== LMXM_30_1140 Putative monoglyceride lipase in Leishmania mexicana ==

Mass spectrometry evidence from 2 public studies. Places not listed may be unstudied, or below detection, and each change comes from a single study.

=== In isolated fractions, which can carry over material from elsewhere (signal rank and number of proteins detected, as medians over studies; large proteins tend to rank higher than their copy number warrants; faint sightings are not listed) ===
• metacyclic promastigotes, flagella (Leishmania amazonensis with Leishmania mexicana with Leishmania infantum) [no. 1600 of 9100 (1 study)]

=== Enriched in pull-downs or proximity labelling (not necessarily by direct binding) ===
• probe 1 pull-down vs DMSO no-probe control, in live Leishmania mexicana promastigotes, streptavidin pull-down after click-chemistry labelling: 2.7-fold (n=2)
• probe 2 pull-down vs DMSO no-probe control, in live Leishmania mexicana promastigotes, streptavidin pull-down after click-chemistry labelling: 3.4-fold (n=2)